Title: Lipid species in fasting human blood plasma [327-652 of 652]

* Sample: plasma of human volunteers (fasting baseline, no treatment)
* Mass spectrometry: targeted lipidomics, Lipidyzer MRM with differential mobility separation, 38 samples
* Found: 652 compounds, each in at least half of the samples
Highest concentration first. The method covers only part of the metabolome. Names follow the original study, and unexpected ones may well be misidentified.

rank	metabolite
327	DG 16:1_18:2
328	TG 15:0_36:4
329	TG 18:1_35:0
330	TG 16:0_32:3
331	TG 18:2_31:0
332	HexCer with a 24:1 acyl chain
333	HexCer with a 22:0 acyl chain
334	DG 18:0_18:1
335	TG 18:1_38:7
336	TG 20:3_36:1
337	TG 18:1_31:1
338	TG 12:0_34:1
339	TG 18:1_36:6
340	DG 16:0_18:0
341	DG 14:0_20:0
342	CE 12:0
343	PE O-18:0/18:2
344	TG 18:1_40:8
345	TG 22:4_34:2
346	TG 20:2_36:3
347	TG 16:0_37:2
348	TG 14:0_34:0
349	TG 20:3_32:1
350	TG 18:1_37:0
351	LPC 14:0
352	DG 16:0_16:0
353	TG 14:1_36:2
354	TG 18:1_39:1
355	PE 18:1/18:1
356	DG 20:0_20:0
357	HexCer 18:1;O2/16:0
358	PE P-16:0/22:4
359	TG 20:4_38:5
360	LPC 20:5
361	TG 18:1_37:2
362	CE 20:0
363	CE 20:1
364	TG 20:3_36:4
365	TG 16:1_38:5
366	DG 18:1_20:4
367	TG 18:1_40:5
368	TG 16:0_37:0
369	TG 22:5_32:1
370	TG 18:2_40:7
371	TG 16:1_38:4
372	TG 18:2_28:0
373	TG 18:3_32:2
374	PE 18:0/22:4
375	TG 14:1_34:2
376	TG 18:1_28:1
377	TG 18:2_30:2
378	TG 20:5_36:1
379	TG 14:0_32:0
380	TG 18:2_32:3
381	TG 12:0_34:2
382	TG 14:0_32:2
383	TG 22:5_32:0
384	TG 17:0_36:1
385	TG 16:0_30:2
386	PE 18:0/18:0
387	TG 16:0_36:6
388	TG 20:5_36:4
389	TG 20:0_34:1
390	TG 16:0_38:1
391	TG 20:4_36:0
392	TG 20:3_32:0
393	TG 18:3_36:5
394	TG 16:1_35:2
395	TG 18:2_40:6
396	TG 22:5_34:0
397	TG 14:1_36:3
398	TG 16:0_37:3
399	TG 20:4_38:6
400	DG 12:0_18:2
401	TG 16:1_38:3
402	TG 16:1_33:1
403	TG 20:2_32:1
404	TG 22:5_36:4
405	CE 22:4
406	TG 20:3_34:0
407	PE 18:0/20:2
408	TG 18:2_35:0
409	TG 20:3_34:3
410	TG 22:5_34:3
411	TG 14:0_36:5
412	DG 14:0_18:2
413	TG 16:1_35:1
414	Cer 18:0;O2/26:1
415	TG 18:1_37:3
416	TG 18:0_30:0
417	TG 16:1_38:6
418	TG 20:0_36:2
419	TG 22:6_32:2
420	TG 16:1_30:0
421	TG 18:1_37:1
422	DG 18:1_22:6
423	TG 18:3_38:5
424	TG 18:2_38:1
425	TG 18:3_30:0
426	TG 22:5_36:1
427	TG 16:0_33:0
428	TG 20:4_36:5
429	TG 20:4_38:4
430	TG 20:0_32:4
431	TG 18:0_33:1
432	TG 20:5_32:1
433	DG 14:0_18:1
434	PE P-18:1/16:0
435	TG 22:6_38:5
436	TG 18:0_38:3
437	TG 18:0_35:1
438	TG 20:0_32:3
439	TG 18:2_31:1
440	TG 18:2_40:8
441	PE 18:2/16:1
442	TG 18:2_39:1
443	TG 20:4_32:2
444	TG 20:5_32:0
445	TG 18:3_33:1
446	TG 16:1_30:1
447	PE P-18:0/16:0
448	TG 22:4_36:2
449	TG 18:2_36:6
450	TG 18:3_38:4
451	TG 18:2_37:0
452	TG 15:0_36:1
453	TG 20:1_32:1
454	TG 16:1_40:7
455	TG 18:3_35:1
456	LPE 20:4
457	TG 12:0_36:4
458	TG 20:1_36:4
459	TG 18:0_30:1
460	PE O-18:0/18:1
461	TG 18:0_40:7
462	DG 18:2_20:4
463	TG 18:2_40:5
464	TG 22:6_38:6
465	CE 22:1
466	TG 20:0_36:3
467	CE 22:0
468	TG 16:1_38:2
469	HexCer with a 22:1 acyl chain
470	TG 20:0_34:2
471	Cer 18:1;O2/16:0
472	TG 16:0_28:1
473	TG 20:5_34:0
474	TG 20:2_36:4
475	TG 18:2_37:2
476	TG 18:0_36:0
477	TG 18:1_26:0
478	TG 17:0_34:3
479	TG 22:6_33:1
480	TG 20:5_34:3
481	DG 16:0_18:3
482	TG 20:1_36:1
483	DG 16:0_16:1
484	TG 20:2_34:3
485	TG 20:1_34:3
486	TG 20:2_32:0
487	TG 22:4_36:3
488	TG 18:3_30:1
489	TG 18:1_37:4
490	TG 18:0_38:2
491	TG 16:0_37:1
492	Cer 18:0;O2/24:0
493	TG 22:5_36:5
494	TG 18:0_40:6
495	TG 17:0_32:1
496	TG 16:0_28:0
497	TG 18:0_38:7
498	TG 16:1_40:6
499	TG 22:6_30:0
500	TG 16:0_35:0
501	TG 22:5_30:0
502	TG 14:0_38:4
503	TG 22:6_38:4
504	TG 20:2_36:1
505	TG 20:4_35:1
506	TG 18:3_38:6
507	TG 18:1_34:5
508	TG 14:0_38:5
509	TG 20:1_32:0
510	TG 16:1_36:0
511	TG 18:2_28:1
512	TG 20:2_34:0
513	TG 16:1_34:4
514	TG 18:0_34:4
515	TG 16:0_36:7
516	TG 22:1_32:3
517	TG 18:1_29:0
518	TG 14:0_38:3
519	TG 20:4_38:3
520	TG 15:0_34:3
521	TG 14:0_35:2
522	TG 18:1_40:4
523	TG 20:1_34:0
524	TG 20:3_38:5
525	TG 16:1_33:2
526	TG 16:0_31:0
527	TG 22:1_32:4
528	TG 18:2_37:1
529	TG 12:0_36:1
530	TG 18:3_38:3
531	TG 16:0_40:4
532	TG 20:3_32:2
533	TG 20:4_33:1
534	TG 18:1_38:0
535	TG 22:5_38:5
536	TG 20:5_38:5
537	DG 16:0_20:4
538	TG 16:1_35:3
539	TG 20:1_32:2
540	TG 15:0_32:1
541	TG 18:2_37:3
542	DG 18:1_22:5
543	DG 18:2_22:6
544	TG 18:3_36:0
545	TG 16:0_31:1
546	TG 18:2_33:3
547	TG 14:0_33:1
548	TG 17:0_34:0
549	TG 22:5_32:2
550	TG 20:4_30:0
551	TG 18:2_38:8
552	TG 18:1_40:2
553	TG 20:2_32:2
554	TG 14:0_30:1
555	TG 22:4_32:1
556	TG 14:0_30:0
557	TG 14:1_32:1
558	TG 14:0_35:1
559	TG 18:1_40:1
560	TG 16:0_37:4
561	TG 18:1_32:4
562	DG 16:0_22:6
563	TG 17:0_32:0
564	TG 14:0_38:2
565	TG 16:1_32:3
566	TG 15:0_40:7
567	TG 18:0_32:3
568	TG 18:1_34:6
569	TG 14:0_38:6
570	TG 12:0_32:1
571	TG 18:3_33:2
572	TG 14:1_36:1
573	TG 22:5_38:6
574	TG 18:1_30:3
575	TG 18:1_28:2
576	TG 22:4_32:0
577	TG 20:4_38:2
578	TG 16:0_33:3
579	TG 16:0_42:7
580	TG 18:2_26:0
581	TG 16:1_33:0
582	TG 16:0_28:2
583	TG 22:6_30:1
584	TG 18:0_33:0
585	TG 15:0_34:0
586	TG 16:0_40:2
587	TG 14:0_36:0
588	TG 17:0_32:2
589	TG 20:3_30:0
590	TG 22:1_30:3
591	TG 22:4_34:3
592	TG 20:5_32:2
593	TG 18:3_33:0
594	TG 14:1_34:0
595	TG 22:4_34:0
596	TG 14:1_34:3
597	TG 20:4_34:4
598	TG 18:0_30:2
599	TG 14:0_34:4
600	TG 16:0_40:3
601	TG 16:0_42:6
602	TG 18:2_29:0
603	TG 14:1_32:0
604	TG 12:0_34:3
605	TG 16:0_34:5
606	TG 16:1_30:2
607	TG 18:1_29:1
608	Cer 18:1;O2/20:0
609	TG 14:0_30:2
610	TG 20:4_30:1
611	TG 16:0_38:0
612	TG 22:1_30:2
613	TG 14:0_32:3
614	TG 16:0_32:4
615	TG 16:1_31:0
616	TG 18:1_26:1
617	TG 15:0_32:2
618	TG 16:0_26:0
619	TG 20:4_33:2
620	TG 20:0_32:2
621	TG 18:0_31:0
622	TG 20:0_32:0
623	TG 15:0_32:0
624	TG 18:2_34:6
625	TG 14:0_33:2
626	TG 20:0_32:1
627	TG 12:0_34:0
628	TG 12:0_32:0
629	TG 16:0_30:3
630	TG 18:3_31:0
631	TG 18:0_28:0
632	TG 18:3_30:2
633	TG 20:4_33:0
634	TG 16:1_28:0
635	TG 20:5_30:0
636	TG 16:0_40:1
637	TG 16:1_36:7
638	TG 20:1_30:0
639	TG 18:3_28:0
640	TG 20:2_30:0
641	TG 18:2_30:3
642	TG 14:0_28:1
643	TG 18:1_24:0
644	TG 22:4_30:0
645	TG 12:0_32:2
646	TG 18:2_28:2
647	TG 18:0_28:1
648	TG 20:4_31:0
649	TG 16:1_31:1
650	TG 16:0_29:1
651	TG 18:1_27:0
652	TG 17:0_30:0